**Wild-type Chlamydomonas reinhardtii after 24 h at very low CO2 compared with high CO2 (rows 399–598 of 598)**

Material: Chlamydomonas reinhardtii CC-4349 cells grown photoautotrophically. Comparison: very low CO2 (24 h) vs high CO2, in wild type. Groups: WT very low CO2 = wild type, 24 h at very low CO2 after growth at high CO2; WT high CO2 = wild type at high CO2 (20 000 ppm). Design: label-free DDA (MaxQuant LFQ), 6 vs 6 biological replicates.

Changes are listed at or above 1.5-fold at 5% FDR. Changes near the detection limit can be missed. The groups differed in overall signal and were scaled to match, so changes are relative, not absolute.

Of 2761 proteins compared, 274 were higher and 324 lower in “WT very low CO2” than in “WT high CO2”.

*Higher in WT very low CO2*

| gene name | name | fold | same direction in | q |
| --- | --- | --- | --- | --- |
| CHLRE_15g641750v5 | CHY-type domain-containing protein | 1.7× | 6/6 | 0.002 |
| CHLRE_06g267700v5 | Peptidase S49 domain-containing protein | 1.7× | 5/5 | 0.04 |
| CHLRE_13g586350v5 | Photolyase/cryptochrome alpha/beta domain-containing protein | 1.7× | 6/6 | 0.001 |
| CHLRE_06g254400v5 | fumarate hydratase | 1.7× | 6/6 | 0.0002 |
| CHLRE_02g142351v5 | Thioredoxin domain-containing protein | 1.7× | 6/6 | 0.003 |
| CHLRE_16g671000v5 | FAD/NAD(P)-binding domain-containing protein | 1.7× | 5/5 | 0.01 |
| CHLRE_12g542350v5 | UspA domain-containing protein | 1.7× | 3/3 | 0.04 |
| CHLRE_11g468356v5 | NUA/TPR/MLP1-2-like domain-containing protein | 1.7× | 6/6 | 0.04 |
| CHLRE_05g244050v5 | Uncharacterized protein | 1.6× | 5/6 | 0.05 |
| CHLRE_01g023350v5 | Peptidase M3A/M3B catalytic domain-containing protein | 1.6× | 6/6 | 5e-05 |
| CHLRE_09g402256v5 | Uncharacterized protein | 1.6× | 4/4 | 0.05 |
| Cre13.g572700_4532.1.p |  | 1.6× | 6/6 | 0.02 |
| CHLRE_03g182050v5 | Long-chain-fatty-acid--CoA ligase | 1.6× | 6/6 | 0.002 |
| CHLRE_17g737050v5 | Rab-GAP TBC domain-containing protein | 1.6× | 6/6 | 0.0004 |
| CHLRE_16g676450v5 | Uncharacterized protein | 1.6× | 6/6 | 0.006 |
| CHLRE_01g045600v5 | non-specific serine/threonine protein kinase | 1.6× | 6/6 | 0.001 |
| CHLRE_03g145247v5 | Uncharacterized protein | 1.6× | 6/6 | 0.009 |
| Cre10.g459200_4532.3.p |  | 1.6× | 6/6 | 0.004 |
| CHLRE_12g538100v5 | Uncharacterized protein | 1.6× | 6/6 | 0.006 |
| CHLRE_11g476550v5 | Enoyl reductase (ER) domain-containing protein | 1.6× | 6/6 | 0.0006 |
| CHLRE_12g537200v5 | 2-oxoglutarate dehydrogenase, mitochondrial | 1.6× | 6/6 | 0.002 |
| CHLRE_09g417150v5 | Catalase | 1.6× | 6/6 | 0.0006 |
| CHLRE_17g731850v5 | 2,4-dienoyl-CoA reductase [(3E)-enoyl-CoA-producing] | 1.6× | 5/5 | 0.01 |
| CHLRE_13g590300v5 | CYTH domain-containing protein | 1.6× | 6/6 | 0.0009 |
| CHLRE_09g401515v5 | FAD-binding FR-type domain-containing protein | 1.6× | 5/6 | 0.02 |
| CHLRE_14g628702v5 | Proteasome activator Blm10 mid region domain-containing protein | 1.6× | 3/3 | 0.04 |
| CHLRE_06g303300v5 | Peptidyl-prolyl cis-trans isomerase CYP38-like PsbQ-like domain-containing protein | 1.6× | 6/6 | 0.006 |
| CHLRE_03g169150v5 | RRM domain-containing protein | 1.6× | 6/6 | 0.007 |
| CHLRE_07g330750v5 | Pherophorin domain-containing protein | 1.6× | 6/6 | 0.02 |
| Ppc1 | Phosphoenolpyruvate carboxylase 1 | 1.6× | 6/6 | 0.002 |
| CHLRE_12g492700v5 | FAS1 domain-containing protein | 1.6× | 4/5 | 0.05 |
| CHLRE_13g573150v5 | 5'-nucleotidase | 1.6× | 5/5 | 0.01 |
| CHLRE_16g678437v5 | Cytochrome P450 | 1.6× | 6/6 | 0.01 |
| CHLRE_08g364300v5 | VWFA domain-containing protein | 1.6× | 6/6 | 0.001 |
| CHLRE_02g101400v5 | Clathrin heavy chain | 1.6× | 6/6 | 0.02 |
| CHLRE_02g086887v5 | Peptidase S59 domain-containing protein | 1.6× | 6/6 | 0.01 |
| CHLRE_12g494100v5 | Uncharacterized protein | 1.6× | 6/6 | 0.05 |
| CHLRE_16g676600v5 | Methylenetetrahydrofolate reductase (NAD(P)H) | 1.6× | 6/6 | 0.02 |
| CHLRE_07g324000v5 | Uncharacterized protein | 1.6× | 6/6 | 0.01 |
| CHLRE_03g155300v5 | Pherophorin domain-containing protein | 1.6× | 6/6 | 0.01 |
| CHLRE_11g476200v5 | C3H1-type domain-containing protein | 1.6× | 6/6 | 0.005 |
| CHLRE_11g468359v5 | Pherophorin domain-containing protein | 1.6× | 6/6 | 0.03 |
| CHLRE_06g278126v5 | Sphingomyelin phosphodiesterase 4 | 1.6× | 6/6 | 0.01 |
| CHLRE_14g619133v5 | Succinate dehydrogenase [ubiquinone] flavoprotein subunit, mitochondrial | 1.6× | 6/6 | 0.0002 |
| CHLRE_12g488850v5 | Clathrin adaptor alpha/beta/gamma-adaptin appendage Ig-like subdomain domain-containing protein | 1.6× | 6/6 | 0.003 |
| CHLRE_02g144500v5 | K Homology domain-containing protein | 1.6× | 6/6 | 0.003 |
| CHLRE_06g302600v5 | VHS domain-containing protein | 1.6× | 4/5 | 0.03 |
| CHLRE_09g396650v5 | Phosphate acetyltransferase | 1.6× | 6/6 | 0.0005 |
| CHLRE_17g723650v5 | acetyl-CoA C-acyltransferase | 1.6× | 6/6 | 0.0006 |
| Cre02.g106400_4532.1.p |  | 1.6× | 6/6 | 0.04 |
| CHLRE_12g534800v5 | Glycine cleavage system P protein | 1.5× | 6/6 | 0.002 |
| CHLRE_01g035350v5 | enoyl-[acyl-carrier-protein] reductase | 1.5× | 6/6 | 0.0006 |
| CHLRE_06g293150v5 | Phosphoglycerate mutase | 1.5× | 6/6 | 0.005 |
| CHLRE_02g145800v5 | Malate dehydrogenase | 1.5× | 6/6 | 0.006 |
| CHLRE_07g334900v5 | Methyl-accepting transducer domain-containing protein | 1.5× | 5/6 | 0.04 |
| CHLRE_17g726850v5 | TROVE domain-containing protein | 1.5× | 6/6 | 0.004 |
| CHLRE_04g214250v5 | Argonaute-like protein | 1.5× | 5/5 | 0.03 |
| CHLRE_12g522450v5 | Uncharacterized protein | 1.5× | 6/6 | 0.01 |
| CHLRE_17g728800v5 | Isopropylmalate dehydrogenase-like domain-containing protein | 1.5× | 6/6 | 0.0009 |
| CHLRE_10g456050v5 | NAD(P)H dehydrogenase (quinone) | 1.5× | 6/6 | 0.003 |
| CHLRE_03g155250v5 | Fungal lipase-like domain-containing protein | 1.5× | 5/6 | 0.04 |
| CHLRE_06g279850v5 | NAD(P)-binding domain-containing protein | 1.5× | 6/6 | 0.005 |
| CHLRE_07g337300v5 | Protein kinase domain-containing protein | 1.5× | 5/6 | 0.03 |
| CHLRE_09g392655v5 | C2 NT-type domain-containing protein | 1.5× | 5/5 | 0.01 |
| CHLRE_13g572900v5 | oligopeptidase A | 1.5× | 6/6 | 0.0004 |
| CHLRE_11g467785v5 | histone deacetylase | 1.5× | 5/5 | 0.02 |
| CHLRE_01g042750v5 | Aconitate hydratase, mitochondrial | 1.5× | 6/6 | 0.001 |
| CHLRE_13g575900v5 | SERRATE/Ars2 C-terminal domain-containing protein | 1.5× | 6/6 | 0.006 |
| CHLRE_06g268750v5 | Malic enzyme | 1.5× | 6/6 | 0.003 |
| CHLRE_06g307250v5 | Uncharacterized protein | 1.5× | 6/6 | 0.02 |
| CHLRE_07g326100v5 | Uncharacterized protein | 1.5× | 6/6 | 0.007 |
| CHLRE_02g118750v5 | C1q domain-containing protein | 1.5× | 6/6 | 0.02 |
| CHLRE_14g628050v5 | Conserved oligomeric Golgi complex subunit 1 | 1.5× | 5/5 | 0.02 |
| CHLRE_12g508150v5 | Chromatin-remodelling complex ATPase ISWI2 | 1.5× | 6/6 | 0.008 |
| CHLRE_12g541800v5 | Prolyl endopeptidase | 1.5× | 6/6 | 0.006 |
| CHLRE_03g177053v5 | TATA-binding protein interacting (TIP20) domain-containing protein | 1.5× | 6/6 | 0.03 |

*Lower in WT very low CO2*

| gene | protein | fold | same direction in | q |
| --- | --- | --- | --- | --- |
| Q9STD3 | Calreticulin | 1.7× | 6/6 | 0.0002 |
| CHLRE_06g290950v5 | Small ribosomal subunit protein uS7 domain-containing protein | 1.7× | 6/6 | 0.0008 |
| CHLRE_02g076250v5 | Elongation factor G, chloroplastic | 1.7× | 6/6 | 0.0007 |
| CHLRE_03g180750v5 | 5-methyltetrahydropteroyltriglutamate--homocysteine S-methyltransferase | 1.7× | 6/6 | 0.0003 |
| CHLRE_17g705850v5 | PUA domain-containing protein | 1.7× | 5/5 | 0.002 |
| Cre01.g800000_4532.1.p |  | 1.7× | 6/6 | 0.002 |
| CHLRE_12g535851v5 | Uncharacterized protein | 1.7× | 6/6 | 0.003 |
| CHLRE_48g761197v5 | Large ribosomal subunit protein uL3c | 1.7× | 6/6 | 0.0002 |
| ppa2 | Soluble inorganic pyrophosphatase 2 | 1.7× | 6/6 | 0.007 |
| CHLRE_09g387000v5 | Uncharacterized protein | 1.7× | 5/5 | 0.007 |
| CHLRE_09g397549v5 | GBF-interacting protein 1 N-terminal domain-containing protein | 1.7× | 6/6 | 0.05 |
| CHLRE_04g231222v5 | SRCR domain-containing protein | 1.7× | 6/6 | 2e-05 |
| CHLRE_03g199759v5 | Uncharacterized protein | 1.7× | 6/6 | 0.02 |
| CHLRE_04g213050v5 | Uncharacterized protein | 1.7× | 4/4 | 0.0009 |
| CHLRE_03g146167v5 | Uncharacterized protein | 1.7× | 6/6 | 0.0009 |
| CHLRE_13g573351v5 | Small ribosomal subunit protein uS9c | 1.7× | 6/6 | 6e-05 |
| CHLRE_06g270950v5 | BZIP domain-containing protein | 1.7× | 3/3 | 0.03 |
| CHLRE_16g652550v5 | KOW domain-containing protein | 1.7× | 6/6 | 0.001 |
| CHLRE_02g108850v5 | Large ribosomal subunit protein bL17c | 1.7× | 6/6 | 0.0001 |
| CHLRE_06g308250v5 | 40S ribosomal protein S4 | 1.7× | 6/6 | 0.0002 |
| CHLRE_12g497850v5 | Uncharacterized protein | 1.7× | 4/4 | 0.007 |
| CHLRE_17g734450v5 | Uncharacterized protein | 1.7× | 6/6 | 0.0003 |
| CHLRE_17g696350v5 | Uncharacterized protein | 1.7× | 3/3 | 0.008 |
| CHLRE_17g718950v5 | Ribulose bisphosphate carboxylase/oxygenase activase, chloroplastic | 1.7× | 5/5 | 0.009 |
| CHLRE_02g102250v5 | 40S ribosomal protein S3 | 1.7× | 6/6 | 2e-05 |
| ODA1 | Outer dynein arm protein 1 | 1.7× | 5/5 | 0.003 |
| PETs | Polyprotein of EF-Ts, chloroplastic | 1.7× | 6/6 | 5e-05 |
| CHLRE_16g658526v5 | Uncharacterized protein | 1.7× | 6/6 | 0.007 |
| CHLRE_06g278135v5 | Ribosomal protein L21 | 1.7× | 6/6 | 0.0006 |
| CHLRE_14g630100v5 | 60S ribosomal protein L13 | 1.7× | 6/6 | 7e-05 |
| CHLRE_13g577100v5 | Acyl carrier protein | 1.7× | 6/6 | 0.001 |
| CHLREDRAFT_168484 | Small ribosomal subunit protein eS1 | 1.7× | 6/6 | 0.0005 |
| CHLRE_09g386550v5 | Uncharacterized protein | 1.7× | 3/3 | 0.05 |
| CHLRE_03g145747v5 | Chorismate synthase | 1.7× | 5/6 | 0.01 |
| CHLRE_02g118950v5 | Small ribosomal subunit protein uS17c | 1.6× | 4/4 | 0.009 |
| CHLRE_12g507150v5 | Uncharacterized protein | 1.6× | 6/6 | 0.0008 |
| CHLRE_09g400650v5 | 40S ribosomal protein S6 | 1.6× | 6/6 | 6e-05 |
| CHLRE_12g530650v5 | Glutamine synthetase | 1.6× | 6/6 | 0.0003 |
| CHLRE_02g091700v5 | RIB72 protein | 1.6× | 6/6 | 0.0002 |
| CHLRE_02g083950v5 | 30S ribosomal protein 3, chloroplastic | 1.6× | 6/6 | 0.0002 |
| CHLRE_17g701200v5 | Large ribosomal subunit protein eL14 domain-containing protein | 1.6× | 6/6 | 7e-05 |
| CHLRE_10g422300v5 | thioredoxin-dependent peroxiredoxin | 1.6× | 5/5 | 0.04 |
| CHLRE_12g498250v5 | Uncharacterized protein | 1.6× | 6/6 | 0.0005 |
| CHLRE_06g258733v5 | 2-isopropylmalate synthase | 1.6× | 6/6 | 0.002 |
| CHLRE_10g459250v5 | Uncharacterized protein | 1.6× | 6/6 | 0.005 |
| CHLRE_12g533050v5 | CP-type G domain-containing protein | 1.6× | 5/6 | 0.02 |
| CreCp.g802278_4532.1.p |  | 1.6× | 6/6 | 0.0004 |
| CHLRE_09g416700v5 | O-methyltransferase | 1.6× | 5/5 | 0.007 |
| CHLRE_09g386758v5 | Acetolactate synthase | 1.6× | 6/6 | 0.002 |
| CHLRE_01g052100v5 | Large ribosomal subunit protein uL18c | 1.6× | 4/4 | 0.005 |
| CHLRE_01g061077v5 | Uncharacterized protein | 1.6× | 6/6 | 0.0002 |
| CHLRE_09g410650v5 | ATP phosphoribosyltransferase | 1.6× | 6/6 | 0.002 |
| CHLRE_01g047800v5 | Uncharacterized protein | 1.6× | 4/4 | 0.0007 |
| CHLRE_13g568900v5 | Uncharacterized protein | 1.6× | 6/6 | 0.0007 |
| CHLRE_12g494050v5 | Large ribosomal subunit protein uL6 alpha-beta domain-containing protein | 1.6× | 6/6 | 0.0001 |
| CHLRE_02g083550v5 | FAD-binding domain-containing protein | 1.6× | 2/2 | 0.04 |
| CHLRE_09g400627v5 | Coenzyme Q-binding protein COQ10 START domain-containing protein | 1.6× | 6/6 | 0.008 |
| CHLRE_14g618950v5 | ER membrane protein complex subunit 10 | 1.6× | 5/5 | 0.01 |
| CHLRE_12g502250v5 | Plastid lipid-associated protein/fibrillin conserved domain-containing protein | 1.6× | 4/4 | 0.006 |
| CHLRE_12g484050v5 | 60S ribosomal protein L36 | 1.6× | 6/6 | 0.002 |
| CHLRE_12g529651v5 | 60S ribosomal protein L7a | 1.6× | 6/6 | 0.0006 |
| CHLRE_09g390615v5 | Fungal lipase-type domain-containing protein | 1.6× | 6/6 | 0.0009 |
| CHLRE_01g054850v5 | Uncharacterized protein | 1.6× | 6/6 | 0.001 |
| CHLRE_01g039250v5 | Small ribosomal subunit protein uS5 | 1.6× | 6/6 | 0.002 |
| CHLRE_12g556050v5 | Large ribosomal subunit protein bL9c | 1.6× | 6/6 | 0.007 |
| CHLRE_06g280650v5 | Uncharacterized protein | 1.6× | 5/5 | 0.01 |
| CHLRE_09g388850v5 | Calcium-transporting ATPase | 1.6× | 3/3 | 0.05 |
| CHLRE_01g011000v5 | Uncharacterized protein | 1.6× | 6/6 | 0.0003 |
| CHLRE_02g115200v5 | Large ribosomal subunit protein uL15/eL18 domain-containing protein | 1.6× | 6/6 | 0.004 |
| CHLRE_10g423650v5 | Large ribosomal subunit protein uL11c | 1.6× | 6/6 | 0.01 |
| CHLRE_07g331900v5 | Small ribosomal subunit protein uS15 N-terminal domain-containing protein | 1.6× | 6/6 | 0.0006 |
| CHLRE_14g616100v5 | FK506-binding protein | 1.6× | 6/6 | 0.03 |
| CHLRE_02g079700v5 | aspartate carbamoyltransferase | 1.6× | 6/6 | 0.006 |
| CHLRE_02g088900v5 | Ribosomal protein | 1.6× | 6/6 | 0.0006 |
| CHLRE_06g298600v5 | MYND-type domain-containing protein | 1.6× | 5/5 | 0.04 |
| CHLRE_12g549300v5 | Putative aquaporin | 1.6× | 3/3 | 0.04 |
| CHLRE_07g338000v5 | DNA replication licensing factor MCM2 | 1.6× | 5/5 | 0.009 |
| CHLRE_06g264350v5 | Uncharacterized protein | 1.6× | 4/4 | 0.02 |
| CHLRE_10g466650v5 | EF-hand domain-containing protein | 1.6× | 3/3 | 0.02 |
| CHLRE_06g272950v5 | Uncharacterized protein | 1.6× | 6/6 | 0.001 |
| CHLRE_01g063997v5 | LsmAD domain-containing protein | 1.6× | 4/4 | 0.005 |
| CHLRE_08g359750v5 | Uncharacterized protein | 1.6× | 6/6 | 4e-05 |
| FAP | Fatty acid photodecarboxylase, chloroplastic | 1.6× | 6/6 | 0.001 |
| CHLRE_02g073900v5 | Uncharacterized protein | 1.6× | 4/4 | 0.02 |
| CHLRE_06g269450v5 | Eukaryotic translation initiation factor 3 subunit G | 1.6× | 6/6 | 0.007 |
| CHLRE_08g372950v5 | 4-hydroxy-3-methylbut-2-enyl diphosphate reductase | 1.6× | 5/6 | 0.01 |
| CHLRE_02g075700v5 | Ribosomal protein L19 | 1.6× | 6/6 | 0.0008 |
| Cre07.g357200_4532.1.p |  | 1.6× | 5/5 | 0.003 |
| Cre05.g800511_4532.1.p |  | 1.6× | 4/4 | 0.02 |
| CHLRE_06g258850v5 | Stage V sporulation protein S | 1.6× | 6/6 | 0.001 |
| CHLRE_02g077350v5 | Histidinol dehydrogenase, chloroplastic | 1.6× | 6/6 | 0.003 |
| CHLRE_12g555500v5 | Nicotinate-nucleotide--dimethylbenzimidazole phosphoribosyltransferase | 1.6× | 4/4 | 0.005 |
| CHLRE_13g587050v5 | Eukaryotic release factor 1 | 1.6× | 6/6 | 0.0002 |
| PETO | Cytochrome b6-f complex subunit petO, chloroplastic | 1.6× | 6/6 | 0.005 |
| CHLRE_09g415950v5 | Large ribosomal subunit protein uL6 alpha-beta domain-containing protein | 1.6× | 5/6 | 0.02 |
| CHLRE_12g514500v5 | Small ribosomal subunit protein uS17 N-terminal domain-containing protein | 1.6× | 6/6 | 0.03 |
| CHLRE_09g397697v5 | Large ribosomal subunit protein uL4 C-terminal domain-containing protein | 1.6× | 6/6 | 0.0008 |
| CHLRE_02g098800v5 | Endoplasmic reticulum resident protein 29 C-terminal domain-containing protein | 1.5× | 6/6 | 0.03 |
| CHLRE_02g143050v5 | Uncharacterized protein | 1.5× | 6/6 | 0.002 |
| CHLRE_12g489153v5 | 60S ribosomal protein L31 | 1.5× | 6/6 | 0.03 |
| CHLRE_07g350500v5 | valine--tRNA ligase | 1.5× | 6/6 | 0.01 |
| CHLRE_05g234637v5 | Uncharacterized protein | 1.5× | 6/6 | 0.001 |
| CHLRE_11g479050v5 | peptidylprolyl isomerase | 1.5× | 6/6 | 0.005 |
| CHLRE_08g368450v5 | Ribophorin II | 1.5× | 5/5 | 0.01 |
| CHLRE_14g612450v5 | Large ribosomal subunit protein uL15/eL18 domain-containing protein | 1.5× | 6/6 | 0.0006 |
| CHLRE_02g091100v5 | Ribosomal protein L15 | 1.5× | 5/6 | 0.05 |
| CHLRE_06g280950v5 | Pyruvate kinase | 1.5× | 6/6 | 0.003 |
| CHLRE_10g417700v5 | Uncharacterized protein | 1.5× | 6/6 | 0.0003 |
| CHLRE_12g495300v5 | 1-(5-phosphoribosyl)-5-[(5-phosphoribosylamino)methylideneamino] imidazole-4-carboxamide isomerase HISN3, chloroplastic | 1.5× | 3/3 | 0.04 |
| CHLRE_07g314100v5 | Ribosomal protein L1 | 1.5× | 4/4 | 0.04 |
| CreCp.g802299_4532.1.p |  | 1.5× | 6/6 | 0.01 |
| CHLRE_13g569200v5 | Signal recognition particle 54 kDa protein | 1.5× | 3/3 | 0.01 |
| CHLRE_12g498900v5 | 40S ribosomal protein S7 | 1.5× | 6/6 | 0.002 |
| CHLRE_02g101350v5 | Ribosomal protein | 1.5× | 6/6 | 0.0002 |
| CHLRE_16g679669v5 | 2-C-methyl-D-erythritol 4-phosphate cytidylyltransferase, chloroplastic | 1.5× | 5/6 | 0.03 |
| CHLRE_13g602450v5 | Uncharacterized protein | 1.5× | 5/5 | 0.006 |
| CHLRE_03g204601v5 | Adenosine kinase | 1.5× | 6/6 | 0.01 |
| PSBP | Oxygen-evolving enhancer protein 2, chloroplastic | 1.5× | 6/6 | 0.001 |
| CHLRE_08g362450v5 | Alpha-amylase | 1.5× | 6/6 | 0.002 |
| CHLRE_11g469150v5 | Uncharacterized protein | 1.5× | 5/6 | 0.04 |
| CHLRE_01g055453v5 | ACT domain-containing protein | 1.5× | 6/6 | 0.002 |
| CHLRE_08g358562v5 | 20 kDa chaperonin, chloroplastic | 1.5× | 6/6 | 0.001 |
| CHLRE_03g145507v5 | Uncharacterized protein | 1.5× | 6/6 | 0.007 |
| CHLRE_12g533550v5 | Pyruvate kinase | 1.5× | 6/6 | 0.001 |